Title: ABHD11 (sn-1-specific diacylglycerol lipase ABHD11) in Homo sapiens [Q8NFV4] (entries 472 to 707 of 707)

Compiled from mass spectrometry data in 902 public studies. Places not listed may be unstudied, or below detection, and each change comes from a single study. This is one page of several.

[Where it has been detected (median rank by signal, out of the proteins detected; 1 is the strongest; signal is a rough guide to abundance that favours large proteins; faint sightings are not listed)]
- CD4+ T cells: no. 3900 of 7700 (2 studies, 2600 to 5300)
- U2OS cells: no. 3900 of 7400 (9 studies, middle half 2900 to 4000)
- double-positive cells: no. 3400 of 5800 (1 study)
- SUM159PT cells: no. 3400 of 5600 (5 studies, 2500 to 3800)
- THP-1 cells: no. 3200 of 5100 (7 studies, 1800 to 4200)
- SK-MEL-28 cells: no. 4700 of 11000 (1 study)
- HFFF-TERT fibroblasts (Homo sapiens with human cytomegalovirus): no. 3500 of 5800 (1 study)
- BJ-5ta cells: no. 3700 of 6400 (1 study)
- CD8+ CAR-T cells: no. 3700 of 6400 (1 study)
- KG-1a cells: no. 3600 of 6000 (1 study)
- HFF-1 cells: no. 3400 of 5400 (3 studies, 2700 to 3500)
- high-grade glioma: no. 3100 of 4600 (1 study)
- NCI-H1568 cells: no. 3900 of 7200 (1 study)
- BLM cells: no. 4100 of 7700 (1 study)
- LPS141 cells: no. 4200 of 8200 (1 study)
- cancer-associated fibroblasts: no. 3800 of 6700 (2 studies, 3400 to 4200)
- T cells: no. 3200 of 4800 (2 studies, 2900 to 3500)
- RC-K8 cells: no. 4100 of 7800 (1 study)
- iPSC-derived astrocytes (Homo sapiens with JC polyomavirus): no. 4000 of 7600 (1 study)
- iPSC-derived retinal pigment epithelium: no. 4000 of 7600 (1 study)
- D283 Med cells: no. 4600 of 9600 (1 study)
- retinal pigment epithelium: no. 4000 of 7100 (1 study)
- urinary bladder: no. 3200 of 4600 (1 study)
- Hs 578T cells: no. 3600 of 5800 (1 study)
- MEL202 R625G-DEG cells: no. 4300 of 7900 (1 study)
- cultured adipocytes: no. 3700 of 6000 (1 study)
- 293T cells: no. 4200 of 7600 (1 study)
- SW1990 cells: no. 4000 of 7000 (1 study)
- 293T cells (Homo sapiens with Severe acute respiratory syndrome coronavirus 2): no. 4200 of 7600 (1 study)
- head and neck squamous cell carcinoma tumor: no. 4600 of 9200 (1 study)
- fibroblasts (Homo sapiens with Human betaherpesvirus 5): no. 4000 of 6900 (1 study)
- hepatic stellate cells: no. 3900 of 6400 (1 study)
- brain organoids (Homo sapiens with Oropouche virus): no. 3500 of 5200 (1 study)
- SK-N-BE(2) cells (Homo sapiens with Human alphaherpesvirus 3): no. 3600 of 5600 (1 study)
- memory T cells: no. 3600 of 5500 (1 study)
- Kasumi-1 cells: no. 3800 of 5900 (1 study)
- MOLM-13 cells: no. 3700 of 5800 (3 studies, 2300 to 3800)
- HaCaT cells (Homo sapiens with Human alphaherpesvirus 1): no. 4000 of 6600 (1 study)
- vertebra: no. 3700 of 5700 (1 study)
- neural progenitor cells: no. 4000 of 6500 (2 studies, 3200 to 4800)
- osteosarcoma cells: no. 4200 of 7100 (1 study)
- MD55A3 cells: no. 4400 of 7700 (1 study)
- Ewing sarcoma cells: no. 4300 of 7300 (1 study)
- trophectoderm-like cells: no. 4600 of 8600 (1 study)
- mesenchymal stem cells: no. 4200 of 6900 (2 studies, 4100 to 4300)
- OCI-Ly1 cells: no. 4500 of 7900 (1 study)
- naive T cells: no. 3700 of 5400 (1 study)
- LM3 cells: no. 3700 of 5300 (1 study)
- PLB-985 cells: no. 3900 of 5900 (1 study)
- liver sinusoidal endothelial cells: no. 4200 of 6800 (1 study)
- tumor pericytes: no. 3800 of 5600 (1 study)
- Ewing sarcoma xenograft tumors (Homo sapiens with Mus musculus): no. 3800 of 5600 (1 study)
- MM6 cells: no. 4000 of 5900 (1 study)
- HFFF-TERT fibroblasts (Homo sapiens with Vaccinia virus): no. 4400 of 6900 (2 studies, 3600 to 5100)
- LM2 cells: no. 4400 of 7100 (1 study)
- iPSC-derived endothelial cells: no. 4300 of 6700 (1 study)
- EGI-1 cells: no. 4000 of 5800 (1 study)
- HEL92.1.7 cells: no. 4000 of 5800 (1 study)
- HFFF-TERT fibroblasts: no. 4400 of 6900 (2 studies, 3600 to 5200)
- cervical squamous cell carcinoma cells: no. 4200 of 6300 (1 study)
- T-REx-293 cells: no. 5100 of 8900 (1 study)
- Flp-In T-REx 293 cells: no. 5000 of 8300 (1 study)
- A549 cells (Homo sapiens with Simian adenovirus Y25 with Severe acute respiratory syndrome coronavirus 2): no. 4500 of 6400 (1 study)
- HFFF-TERT fibroblasts (Homo sapiens with Human betaherpesvirus 5): no. 4900 of 7800 (1 study)
- hTERT RPE-1 cells: no. 5000 of 7800 (2 studies, 4900 to 5100)
- cholangiocytes: no. 5100 of 7500 (1 study)
- 1BR3-hTERT cells: no. 5100 of 7400 (1 study)
- iPSC-derived neural cells: no. 5500 of 8300 (1 study)
- ARPE-19 cells: no. 5500 of 8300 (1 study)
- HEK293 Flp-In cells: no. 5600 of 8400 (1 study)
- NALM-6 cells: no. 5500 of 8100 (1 study)
- JJN-3 cells: no. 5700 of 8400 (1 study)
- PSN1 cells: no. 6000 of 8900 (1 study)

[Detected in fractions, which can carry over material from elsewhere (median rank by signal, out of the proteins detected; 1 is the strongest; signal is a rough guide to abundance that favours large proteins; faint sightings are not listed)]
- MCF7 cells, membrane and organelle fraction: no. 220 of 1800 (1 study)
- K562 cells, mitochondria: no. 300 of 3100 (1 study)
- SH-SY5Y cells, mitochondria: no. 460 of 3000 (1 study)
- MIA PaCa-2 cells, soluble fraction: no. 420 of 2000 (1 study)
- HCT116 cells, nucleus: no. 650 of 4700 (1 study)
- fibroblasts, mitochondria: no. 480 of 2300 (1 study)
- HEK293T cells, mitochondria: no. 600 of 2800 (3 studies, 550 to 650)
- IMR-90 cells, soluble fraction: no. 1000 of 7100 (1 study)
- HEK293 cells, mitochondria: no. 1100 of 5600 (4 studies, 430 to 1800)
- glioblastoma cells, mitochondria-associated membranes: no. 1200 of 7500 (1 study)
- MDA-MB-231 cells, membranes: no. 990 of 4300 (1 study)
- PC-3 cells, membranes: no. 1100 of 4600 (1 study)
- U2OS cells, mitochondrial membranes: no. 950 of 3600 (1 study)
- U2OS cells, mitochondria-enriched membranes: no. 1100 of 3900 (1 study)
- engineered vascular tissue, ECM-enriched extract (guanidine): no. 1600 of 7800 (1 study)
- engineered vascular tissue, soluble extract: no. 2100 of 8100 (1 study)

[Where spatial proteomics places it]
- mitochondrion: U2OS cells, NCI-H1975 cells, NCI-H2009 cells, Flp-In 293 cells, MRC-5 cells, fibroblasts, liver, HEK293 cells, SGBS adipocytes, THP-1 cells, CFBE41o- cells, A549 cells

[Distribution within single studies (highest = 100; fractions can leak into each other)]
- prostate cancer cell lines 100, large intestine cancer cell lines 86, pancreas cancer cell lines 64, endometrium cancer cell lines 64, down to pleura cancer cell lines 21
- SK-BR-3 cells 100, MCF7 cells 74, LCC2 cells 69, HCC1954 cells 64, down to BT-549 cells 43
- HCC2157 cells 100, SUM185PE cells 74, MDA-MB-453 cells 72, HCC1937 cells 61, down to BT-549 cells 39
- HT-29 cells 100, RKO cells 59, induced pluripotent stem cells 33
- foreskin fibroblasts 100, embryoid bodies 82, embryonic stem cells 50
- MV4-11 cells 100, OCI-AML3 cells 78, KG-1 cells 72, RS4;11 cells 61, down to SET-2 cells 18
- SK-MEL-3 cells 100, SH-4 cells 55, G-361 cells 41, SK-MEL-1 cells 29, down to A375 cells 19
- Kasumi-10 cells 100, PEER cells 95, SEM cells 95, TALL-104 cells 89, down to COG-LL-394h cells 21
- SU.86.86 cells 100, COR-L24 cells 75, TT cells 63, KYSE-270 cells 27
- induced pluripotent stem cells 100, HUVEC 86, iPSC-derived endothelial cells 30
- CAL-33 cells 100, SK-N-AS cells 94, HEK293T cells 42, Jurkat cells 32
- HuH-6 cells 100, HuH-1 cells 82, SNU-387 cells 68, HepG2 cells 48, down to Huh7 cells 14
- MCF7 cells 100, A431 cells 23, SK-MEL-2 cells 19, NCI-H2030 cells 16, down to BLM cells 8
- AsPC-1 cells 100, Panc 10.05 cells 95, HPAC cells 71, MIA PaCa-2 cells 44, down to PANC-1 cells 14
- LNCaP cells 100, MCF7 cells 66, GAMG cells 23, RKO cells 18, down to K562 cells 1
- Huh-6 cells 100, HuH-1 cells 83, SNU-387 cells 66, HepG2 cells 48, down to PH5CM-LTb1 cells 12
- OVSAHO cells 100, CaOV3 cells 62, SK-OV-3 cells 33, IGROV1 cells 31, down to ES-2 cells 6
- fractions of neural stem cells: cytosol 100, whole 88, nucleus 37
- NOMO-1 cells 100, K562 cells 56, MOLM-16 cells 21
- fractions of MDA-MB-231 cells: motile vesicles 100, blebbisomes 43, large extracellular vesicles 12, small extracellular vesicles 2

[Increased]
- 22Rv1 prostate cancer cells vs benign RWPE-1 cells, both in MEM, in human 22Rv1 prostate cancer cells vs human RWPE-1 benign prostate epithelial cells: 5.5x (n=3)
- thalidomide-degrader-resistant vs parental, in human A1847 ovarian cancer cells: 2.4x (n=4)
- gefitinib (48 h) vs untreated, both with control siRNA, in human A431 epidermoid carcinoma cells: 1.3x (n=3)
- triple-negative breast tumor vs matched adjacent non-tumor tissue, in surgically resected breast tissue from patients with triple-negative breast cancer: 2.4x (n=9)
- neurons vs neural progenitor cells, in cortical neurons differentiated from human induced pluripotent stem cells vs neural progenitor cells differentiated from human induced pluripotent stem cells: quantified only in Neurons (n=6)
- cortical organoids (BrainPhys medium) vs undifferentiated iPSCs, in 10-week cortical organoids differentiated from human induced pluripotent stem cells vs human induced pluripotent stem cells (UCLiOO017-A-1 line): 2.2x (n=3)
- STM METTL3 inhibitor vs DMSO, in cultured human cells: 1.3x (n=4)
- rosiglitazone vs solvent control, in adipocytes differentiated in culture from stromal vascular fraction cells of human subcutaneous adipose tissue: 2.6x (n=7)
- embryoid body differentiation vs undifferentiated stem cells, in embryoid bodies differentiated from human HS980 embryonic stem cells vs human HS980 embryonic stem cells: 1.6x (n=3)
- doxycycline-induced EWSR1-FLI1 knockdown vs untreated, in human EW-7 Ewing sarcoma cells with doxycycline-inducible EWSR1-FLI1 shRNA: 1.6x (n=3)
- USP18 knockout vs wild type, both treated with IFN, in human HAP1 cells: 1.7x (n=3)
- hypoxia (1% O2, 1 week) vs normoxia (21% O2), in human HEK293 wild-type cells: 1.7x (n=3)
- testosterone, follistatin and myokine cocktail combined vs untreated, in human embryonic stem cell-derived skeletal muscle myotubes (GENEA016 line) differentiated in culture: 1.7x (n=3)
- follistatin vs untreated, in human embryonic stem cell-derived skeletal muscle myotubes (GENEA016 line) differentiated in culture: 1.8x (n=3)
- narciclasine (24 h) vs DMSO, in human HMC3 microglial cells: 1.6x (n=3)
- Torin2 (24 h) vs DMSO, in human HMC3 microglial cells: 1.8x (n=3)
- LYN knockout vs wild type, in secreted proteins in serum-free conditioned medium of human HS-5 bone marrow stromal cells: quantified only in LYN KO (n=3)
- PHD2 and GSTP1 double knockout vs control, in human HT29 colorectal cancer cells: 1.6x (n=3)
- replicative senescent vs proliferative, both ATP-supplemented, in NP-40-insoluble fraction of human IMR90 lung fibroblasts: 1.6x (n=4)
- induced hepatocytes vs iPSCs, both control, in induced hepatocytes differentiated from human iPSCs in culture vs human induced pluripotent stem cells: 6.1x (n=5)
- CCPG1 loss added to FAM134A/B/C and TEX264 quadruple knockout (quintuple vs quadruple knockout), in day-12 induced neurons derived from human H9 embryonic stem cells: 1.3x (n=3)
- day 7 of neuronal induction vs undifferentiated iPSCs, in human iPSC-derived cells carrying doxycycline-inducible NGN2, cultured feeder-free: 1.8x (n=3)
- day 14 of neuronal induction vs undifferentiated iPSCs, in human iPSC-derived cells carrying doxycycline-inducible NGN2, cultured feeder-free: 1.8x (n=3)
- day 17 of differentiation vs day 0, in human induced pluripotent stem cells differentiated into keratinocytes in culture: 3.1x (n=5)
- day 7 of neuronal differentiation vs undifferentiated iPSCs, in human KOLF2.1J iPSCs differentiated into neurons in culture: 5.9x (n=5)
- day 10 of neuronal differentiation vs undifferentiated iPSCs, in human KOLF2.1J iPSCs differentiated into neurons in culture: 3.7x (n=5)
- day 14 of neuronal differentiation vs undifferentiated iPSCs, in human KOLF2.1J iPSCs differentiated into neurons in culture: 4.1x (n=5)
- day 21 of neuronal differentiation vs undifferentiated iPSCs, in human KOLF2.1J iPSCs differentiated into neurons in culture: 9.2x (n=5)
- day 28 of neuronal differentiation vs undifferentiated iPSCs, in human KOLF2.1J iPSCs differentiated into neurons in culture: 15x (n=5)
- day 5 vs day 3 of doxycycline-induced NGN3 differentiation, in human NGN3-inducible iPSC-derived neurons (NGN3m line) differentiated in culture: quantified only in Day 5 (n=3)
- day 7 of differentiation vs day 0 iPSCs, in human Ff-I01 iPSCs differentiated into hepatocyte-like cells in 2D culture: 1.8x (n=3)
- day 9 of differentiation vs day 0 iPSCs, in human Ff-I01 iPSCs differentiated into hepatocyte-like cells in 2D culture: 1.8x (n=3)
- day 11 of differentiation vs day 0 iPSCs, in human Ff-I01 iPSCs differentiated into hepatocyte-like cells in 2D culture: 2.6x (n=3)
- day 13 of differentiation vs day 0 iPSCs, in human Ff-I01 iPSCs differentiated into hepatocyte-like cells in 2D culture: 2.8x (n=3); this study has 2 more such comparisons
- PMA vs untreated, in SNORD127-inactivated cells, in human K562 cells with SNORD127 gene inactivated: 2.4x (n=3)
- chromophobe renal cell carcinoma tumour vs adjacent healthy kidney tissue, in adjacent non-tumour kidney tissue from patients with chromophobe renal cell carcinoma: 3.7x (n=10)
- hepatocellular carcinoma tumor vs adjacent non-tumor tissue, in liver tissue from patients with hepatocellular carcinoma: 1.7x (n=124)
- LNCaP prostate cancer cells vs benign RWPE-1 cells, both in MEM, in human LNCaP prostate cancer cells vs human RWPE-1 benign prostate epithelial cells: 7x (n=3)
- palbociclib (7 days) vs DMSO, in serum-containing medium, in human MDA-MB-231 breast cancer cells: 1.4x (n=2)
- palbociclib (7 days) vs DMSO, serum-free medium for the last 24 h, in human MDA-MB-231 breast cancer cells: 1.5x (n=3)
- radioresistant vs parental (radiosensitive), in human MDA-MB-231 triple-negative breast cancer cells: 2x (n=3)
- formalin-fixed paraffin-embedded vs fresh frozen preservation, in WHO grade I meningioma tumour tissue from patients: 1.8x (n=8)
- E14 (1 µM, 18 h) vs DMSO, in human MM.1S multiple myeloma cells: 1.9x (n=4)
- day 10 vs day 1 of differentiation, without IGF1, in primary human myotubes differentiated in culture from skeletal muscle myoblasts in serum-free medium: 1.6x (n=4)
- day 59 duct-like organoids vs day 13 pancreatic progenitors, in pancreatic cells differentiated in vitro from human embryonic stem cell line HUES8: 1.8x (n=3)
- 5 uM brequinar (24 h) vs DMSO, in human PaTu-8988T pancreatic cancer cells: 1.4x (n=3)
- PC3 prostate cancer cells vs benign RWPE-1 cells, both in MEM, in human PC3 prostate cancer cells vs human RWPE-1 benign prostate epithelial cells: 2.4x (n=3)
- doxycycline-induced EWSR1-FLI1 knockdown vs untreated, in human POE Ewing sarcoma cells with doxycycline-inducible EWSR1-FLI1 shRNA: 1.9x (n=3)
- castration-resistant LNCaP-AI vs hormone-naive LNCaP tumours, in orthotopic tumours from human LNCaP prostate cancer cells grown in the prostate of male nude mice: 2.6x (n=3)
- STAU1 knockdown vs control, in human RD embryonal rhabdomyosarcoma cells: 1.8x (n=3)
- day 18 vs day 0 of neuronal induction, 2D culture, in human ReNcell neural stem cells differentiated into neurons: 1.8x (n=2)
- day 8 vs day 0 of neuronal induction, 3D culture, in human ReNcell neural stem cells differentiated into neurons: 1.3x (n=2)
- CTCF degradation by IAA (48 h) vs untreated, in human SEM B-cell acute lymphoblastic leukemia cells carrying an auxin-inducible degron on CTCF: 1.4x (n=3)
- 10 µM TBBPS vs DMSO (8 days), in in vitro differentiated human SGBS adipocytes: 1.6x (n=4)
- retinoic acid (7 days) vs vehicle, in human SH-SY5Y neuroblastoma cells: 2.2x (n=3)
- heterozygous USP7 knockout vs wild type, differentiated, in human SH-SY5Y neuroblastoma cells: 1.6x (n=3)
- FT671 vs DMSO, undifferentiated, in human SH-SY5Y neuroblastoma cells: 2.1x (n=3)
- retinoic acid in 10% FBS for 6 days vs undifferentiated, in human SH-SY5Y neuroblastoma cells: 2.5x (n=3)
- retinoic acid then retinoic acid plus TPA in 10% FBS for 6 days vs undifferentiated, in human SH-SY5Y neuroblastoma cells: 1.9x (n=3)
- retinoic acid in 3% FBS for 6 days vs undifferentiated, in human SH-SY5Y neuroblastoma cells: 1.5x (n=3)
- retinoic acid then retinoic acid plus TPA in 3% FBS for 6 days vs undifferentiated, in human SH-SY5Y neuroblastoma cells: 2.1x (n=3)
- differentiation for 10 days vs undifferentiated, wild type, in human SH-SY5Y neuroblastoma cells: 1.6x (n=3)
- long-term endurance training vs untrained, in men, in vastus lateralis skeletal muscle of adult men: 1.4x (n=9)
- 8 weeks of endurance training (resting biopsy) vs baseline resting, in vastus lateralis muscle biopsies of sedentary adults with overweight or obesity: 1.7x (n=25)
- leiomyosarcoma vs undifferentiated pleomorphic sarcoma, in formalin-fixed paraffin-embedded soft tissue sarcoma tumours from patients: 1.6x (n=10)
- PMA-differentiated M0 macrophages vs undifferentiated THP-1 monocytes, in PMA-differentiated human THP-1 macrophages vs human THP-1 cells: 2.5x (n=3)
- temozolomide for 6 days vs untreated, in human U251 glioblastoma cells under continuous temozolomide treatment: 2.6x (n=5)
- DON vs untreated, in human U937 promonocytic cells: 1.3x (n=3)
- DON plus prostratin vs untreated, in human U937 promonocytic cells: 1.5x (n=3)
- TBXT-inhibiting DARPin D4 vs control DARPin E3_5, both with non-targeting sgRNA, in human UM-Chor1 chordoma cells expressing Cas9: 2x (n=3)
- TBXT-inhibiting DARPin D4 vs control DARPin E3_5, both with IGFBP3 knockout, in human UM-Chor1 chordoma cells expressing Cas9: 2x (n=3)
- reconditioning with whole blood vs decellularized, in tissue-engineered human veins: 1.3x (n=15)
- MS chronic inactive lesion vs control white matter, in laser-microdissected formalin-fixed post-mortem human brain tissue: 3.1x (n=3)

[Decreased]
- auranofin vs untreated control, in human A375 melanoma cells: 2x (n=3)
- Crohn's disease affected area vs control, in ascending colon biopsies from pediatric patients: 2.2x (n=32)
- ulcerative colitis affected area vs control, in ascending colon biopsies from pediatric patients: 2.9x (n=30)
- inflamed Crohn's disease vs non-IBD control, in colon mucosa from surgical resections of humans: 1.8x (n=8)
- GC7 vs untreated, in human DU145 prostate cancer cells: 1.6x (n=3)
- AAV5 triple transfection (72 h) vs mock transfection, in human FreeStyle 293-F (HEK293) suspension cells: 1.9x (n=3)
- Orf9b expression vs mock, in TOM70 knockdown cells, in human HEK293 cells grown on glucose medium: quantified only in TOM70 KD mock (n=4)
- HNF4A DNA-binding domain deletion vs wild type, at day 16, in immature hepatocytes (day 16 of differentiation) derived from human embryonic stem cells: 1.5x (n=4)
- 25 µM mitragynine (24 h) vs DMSO vehicle, in human HT-29 colorectal adenocarcinoma cells: 1.5x (n=5)
- 50 µM mitragynine (24 h) vs DMSO vehicle, in human HT-29 colorectal adenocarcinoma cells: 1.7x (n=5)
- Crohn's disease vs healthy control, in intestinal biopsies (ileum or colon) from newly diagnosed, treatment-naive patients and healthy controls: 2.4x (n=67)
- iPSC-derived endothelial cells (day 21) vs undifferentiated iPSCs, in human iPSC-derived endothelial cells vs human induced pluripotent stem cells: 3.1x (n=3)
- passage 0 vs day 17 of differentiation, in human induced pluripotent stem cells differentiated into keratinocytes in culture: 2.9x (n=5)
- MYLIP knockdown vs non-targeting control, in lysosomes isolated by Lyso-IP from human K562 CRISPRi cells (total lysosomal extract): 1.5x (n=3)
- day 34 vs day 22 of differentiation, in kidney organoids differentiated from human induced pluripotent stem cells: 1.9x (n=3)
- squamous cell carcinoma vs adenocarcinoma, in early-stage non-small cell lung cancer tumours: 1.3x (n=32)
- large cell neuroendocrine carcinoma vs adenocarcinoma, in early-stage non-small cell lung cancer tumours: 1.4x (n=10)
- A-83-01 vs no inhibitor, both with TGFb, in human LX2 hepatic stellate cells: 1.9x (n=3)
- long-term estrogen-deprived (LTED) vs parental, both serum-starved and unstimulated, in human MCF7 breast cancer cells: 2.4x (n=3)
- long-term estrogen-deprived (LTED) cells in their own estrogen-free medium vs parental cells in normal medium, in human MCF7 breast cancer cells: 2.4x (n=3)
- long-term estrogen deprivation vs parental regular medium, in human MCF7 breast cancer cells: 2.5x (n=3)
- TR-57 (150 nM, 48 h) vs DMSO vehicle, in human MDA-MB-231 triple-negative breast cancer cells: 1.6x (n=11)
- JWJ-01-306 (5 days) vs DMSO, in human pancreatic ductal adenocarcinoma cells: 1.6x (n=3)
- doxycycline-induced EWSR1-FLI1 knockdown vs untreated, in human RD-ES Ewing sarcoma cells with doxycycline-inducible EWSR1-FLI1 shRNA: 2x (n=3)
- differentiated vs undifferentiated, wild type, in human SH-SY5Y neuroblastoma cells: 1.5x (n=3)
- olaparib vs DMSO, both ARH3 knockout with 90 min H2O2, in chromatin fraction of human U2OS ARH3 knockout cells: 2.6x (n=4)

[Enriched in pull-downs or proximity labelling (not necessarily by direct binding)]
- AFG3L2-His pull-down vs cells without His-tagged bait, in anti-His pull-downs from human HEK293T Flp-In T-REx cells after DSP cross-linking and digitonin lysis: 2.8x (n=4)
- N3pSof probe (100 µM) vs DMSO, in probe-labelled protein enrichments from human HEK293T cells: 2x (n=4)
- N3pSof probe (200 µM) vs DMSO, in probe-labelled protein enrichments from human HEK293T cells: 3x (n=4)
- proN6pA probe (100 µM) vs DMSO, in probe-labelled protein enrichments from human HEK293T cells: 2.1x (n=4)
- surface-biotinylated capture vs control capture, normoxia, in streptavidin pull-downs from human U87MG glioma cells: 5.1x (n=3)
- surface-biotinylated capture vs control capture, hypoxia, in streptavidin pull-downs from human U87MG glioma cells: quantified only in Surface hypoxia (n=3)
- endocytosed biotinylated capture vs control capture, normoxia, in streptavidin pull-downs from human U87MG glioma cells: 4x (n=3)
- endocytosed biotinylated capture vs control capture, hypoxia, in streptavidin pull-downs from human U87MG glioma cells: quantified only in Endocytosed hypoxia (n=3)

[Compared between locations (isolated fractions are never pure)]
- membrane/organelle fraction vs cytosol, resting cells, in Homo sapiens CD4+ T cells: 5.1x higher (n=3)
- cultured fibroblasts vs cultured keratinocytes, in Homo sapiens: 2x lower (n=5)
- foreskin fibroblasts vs H9 embryonic stem cells, in Homo sapiens: 1.5x higher (n=3)
- foreskin fibroblasts vs HS980 embryonic stem cells, in Homo sapiens: 2x higher (n=3)
- nuclear fraction vs cytoplasmic fraction, in Homo sapiens HEK293F cells: quantified only in cytoplasm input (n=4)
- HepG2 cells vs PH5CH hepatocytes, in Homo sapiens: 1.5x higher (n=3)
- HT-29 cells vs iPSCs, in Homo sapiens: 3.1x higher (n=3)
- KURAMOCHI vs OVSAHO cells, in Homo sapiens: 4.1x lower (n=6)
- KURAMOCHI vs NIHOVCAR3 cells, in Homo sapiens: 1.9x higher (n=6)
- KURAMOCHI vs CAOV3 cells, in Homo sapiens: 2.5x lower (n=6)
- MCF-7 vs HEK293 cells, in Homo sapiens: 12x higher (n=3)
- MoVes vs small EVs, in extracellular vesicles from human MDA-MB-231 breast cancer cells: 42x higher (n=3)
- nucleus vs whole cell input, in human neural stem cells: 2.4x lower (n=4)
- nucleus vs cytosol, in human neural stem cells: 2.7x lower (n=4)
- islets vs exocrine tissue, non-pregnant, in Homo sapiens: 1.6x lower (n=6)
- PC3 vs 22RV1 cells, both vehicle controls in full medium, in Homo sapiens: 7.3x lower (n=2)
- RKO cells vs iPSCs, in Homo sapiens: 1.8x higher (n=3)
- type II vs type I fibers, before training, in Homo sapiens skeletal muscle: 1.5x lower (n=12)
- skull vs pelvis, in Homo sapiens: 1.5x lower (n=15)